== Mus musculus Znf296 – Zinc finger protein 296 ==

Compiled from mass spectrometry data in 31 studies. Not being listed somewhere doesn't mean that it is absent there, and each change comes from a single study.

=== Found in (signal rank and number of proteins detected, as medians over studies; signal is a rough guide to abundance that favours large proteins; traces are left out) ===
* embryonic stem cells — #2800 of 6100 (11 studies, middle half 2500 to 3400)
* late 2-cell embryo — #2900 of 5200 (2 studies, 2700 to 3200)
* CGR8 cells — #3200 of 6000 (1 study)
* late 1-cell embryo — #3500 of 5200 (2 studies, 3400 to 3600)
* pluripotent stem cells — #4100 of 7000 (1 study)

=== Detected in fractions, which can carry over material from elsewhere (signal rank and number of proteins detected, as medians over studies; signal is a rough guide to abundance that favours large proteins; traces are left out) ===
* embryonic stem cells, chromatin — #700 of 4200 (3 studies, 640 to 1500)
* embryonic stem cells, nucleus — #770 of 4900 (2 studies, 380 to 1200)
* pluripotent stem cells, chromatin — #1200 of 5600 (1 study)

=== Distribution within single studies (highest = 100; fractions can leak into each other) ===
* 8-cell embryo 100, morula 89, 4-cell embryo 78, blastocyst 76, down to MII oocytes 20

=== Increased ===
* LPS and IL-4 (24 h) vs naive — CD19+ B cells sorted from lymph nodes of adult C57BL/6 mice — 1.5-fold (n=3)
* FOXK1 overexpression vs empty vector, both activated with CD3/CD28 for 48 h — primary CD4+ T cells from mice transduced with a Foxk1 vector vs primary CD4+ T cells from mice transduced with an empty vector — 1.6-fold (n=4)
* CYLD-deficient vs wild-type, day 4 of reprogramming — mouse embryonic fibroblasts and early iPSC colonies during reprogramming with Yamanaka factors — 3-fold (n=3)
* 6-AN/Cys@ZIF-8 (24 h) vs untreated — mouse Hepa1-6 hepatoma cells — quantified only in 6-AN/Cys@ZIF-8 (n=4)

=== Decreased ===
* rapamycin vs no rapamycin, both with anti-IgM + anti-CD40 + IL-4 — primary B cells from mouse lymph nodes, activated in culture — 3-fold (n=3)
* TLR9 ligand added vs none, in wild-type B cells stimulated with anti-IgM and anti-CD40 — splenic CD23+ B cells from mice, purified and stimulated in vitro — 1.3-fold (n=4)
* TLR9 ligand added vs none, in Rock1 knockout B cells stimulated with anti-IgM and anti-CD40 — splenic CD23+ B cells from mice, purified and stimulated in vitro — 1.4-fold (n=4)
* anti-CD40 (40 h) vs naive — B cells purified from lymph nodes of adult C57BL/6 mice — 2.4-fold (n=3)
* 48 h of epiblast-like cell induction vs untreated — mouse embryonic stem cells (E14TG2a) differentiated towards epiblast-like cells — quantified only in 0 min (n=4)
* epiblast-like stem cells (72 h) vs 2iL ground state — mouse E14Tg2a embryonic stem cells — 2.3-fold (n=3)
* HDAC1 knockout vs wild type, under classical Th2 polarisation — in vitro polarised CD4+ T cells from spleen and lymph nodes of mice — 1.6-fold (n=4)

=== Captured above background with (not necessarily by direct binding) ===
* HA-IKZF1 wild-type pull-down vs control cells pull-down — anti-HA pull-downs from mouse B3 pre-B cells — quantified only in IKZF1 wild type (n=3)
* Mta2-GFP pull-down vs untagged control pull-down — anti-GFP pull-downs from nuclear extracts of mouse E14 embryonic stem cells — 75-fold (n=3, technical repeats)
* Mta2-GFP pull-down vs untagged control pull-down, both after Mbd3 deletion — anti-GFP pull-downs from nuclear extracts of mouse E14 embryonic stem cells — 200-fold (n=3, technical repeats)
* Mta3-FLAG pull-down vs untagged control pull-down — anti-FLAG pull-downs from nuclear extracts of mouse E14 embryonic stem cells — 180-fold (n=3, technical repeats)
* Mta3-FLAG pull-down vs untagged control pull-down, both after Mbd3 deletion — anti-FLAG pull-downs from nuclear extracts of mouse E14 embryonic stem cells — 55-fold (n=3, technical repeats)
* biotin-MBD2a pull-down vs control pull-down — streptavidin pull-downs from nuclear extracts of mouse embryonic stem cells — 240-fold (n=3)
* biotin-MBD3a pull-down vs control pull-down — streptavidin pull-downs from nuclear extracts of mouse embryonic stem cells — 160-fold (n=3)
* wild-type HDAC1-Flag pull-down vs no-rescue control pull-down — anti-FLAG pull-downs from Hdac1/2 double-knockout mouse embryonic stem cells — quantified only in HDAC1 WT (n=4)
* MBD3-3xFLAG pull-down vs untagged control pull-down — anti-FLAG pull-downs from nuclear extract of mouse epiblast stem cells — quantified only in MBD3-FLAG (n=3)

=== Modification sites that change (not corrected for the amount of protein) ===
* S269 phosphorylation (E9Q6W4): 72 h of epiblast-like cell induction vs untreated — mouse embryonic stem cells (E14TG2a) differentiated towards epiblast-like cells — 13-fold lower (n=4)